== WDR7 (WD repeat domain 7), Macaca fascicularis ==

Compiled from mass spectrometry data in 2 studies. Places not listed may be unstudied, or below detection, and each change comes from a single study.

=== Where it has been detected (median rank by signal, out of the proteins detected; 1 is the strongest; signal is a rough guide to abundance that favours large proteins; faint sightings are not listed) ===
- cerebral cortex; no. 390 of 5300 (1 study)
- spinal cord; no. 700 of 5200 (1 study)

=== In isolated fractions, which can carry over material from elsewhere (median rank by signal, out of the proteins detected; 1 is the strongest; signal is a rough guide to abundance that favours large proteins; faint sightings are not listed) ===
- cerebral cortex, synaptosomes; no. 1200 of 7900 (1 study)